Title: DCDC1, Doublecortin domain-containing protein 1, Homo sapiens

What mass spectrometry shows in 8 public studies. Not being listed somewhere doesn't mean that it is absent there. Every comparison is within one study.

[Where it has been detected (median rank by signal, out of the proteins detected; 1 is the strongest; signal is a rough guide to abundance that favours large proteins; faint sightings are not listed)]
  pancreatic islets  no. 1600 of 6900 (1 study)
  hCMEC/D3 cells  no. 1200 of 3200 (1 study)
  exocrine pancreas  no. 1800 of 6700 (1 study)
  BT-20 cells  no. 4900 of 8100 (1 study)

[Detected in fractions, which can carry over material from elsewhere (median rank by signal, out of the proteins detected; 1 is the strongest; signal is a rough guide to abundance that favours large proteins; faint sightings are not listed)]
  skin fibroblasts, extracellular vesicles  no. 88 of 520 (1 study)
  T47D cells, mitochondria  no. 530 of 2100 (1 study)
  angular gyrus, sarkosyl-insoluble fraction  no. 930 of 4000 (1 study)

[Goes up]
  osteogenic induction for 14 days vs growth medium (day 0), mock control cells — human ASC/TERT1 adipose-derived mesenchymal stem cells carrying an empty vector — 1.8-fold (n=3)
  lymphocyte-rich hepatocellular carcinoma vs adjacent normal tissue — formalin-fixed paraffin-embedded liver tissue from patients with hepatocellular carcinoma — 1.5-fold (n=13)